== SPBC19F8.05, Small ribosomal subunit protein mS26, Schizosaccharomyces pombe ==

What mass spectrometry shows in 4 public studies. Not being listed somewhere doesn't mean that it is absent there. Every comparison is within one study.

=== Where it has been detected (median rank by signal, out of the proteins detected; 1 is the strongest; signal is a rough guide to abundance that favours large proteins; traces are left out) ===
cultured cells  rank 1800 of 3000 (2 studies, 1300 to 2300)

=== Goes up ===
fission yeast p41-nmt1:slp1 cells grown in EMM; thiamine (4 h, slp1 repression) vs 0 h: 1.7-fold (n=4)
fission yeast p41-nmt1:slp1 cells grown in EMM; thiamine (5 h, slp1 repression) vs 0 h: 1.7-fold (n=4)
fission yeast p41-nmt1:slp1 cells grown in EMM; thiamine (6 h, slp1 repression) vs 0 h: 1.6-fold (n=4)

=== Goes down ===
Schizosaccharomyces pombe whole-cell lysates; phosphate-free medium for 24 h vs before starvation: 1.4-fold